## SM with a 17:0 acyl chain

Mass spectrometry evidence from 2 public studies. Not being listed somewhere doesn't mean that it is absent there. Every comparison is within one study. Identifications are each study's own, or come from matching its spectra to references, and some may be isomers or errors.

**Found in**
- epididymal adipose tissue (Mus musculus) | 1 study
- cerebral cortex (Mus musculus) | 1 study
- liver (Mus musculus) | 1 study
- skeletal muscle (Mus musculus) | 1 study

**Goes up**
- aged (112 weeks) vs young (8 weeks) — liver of male C57BL/6J mice — 1.9× (n=5)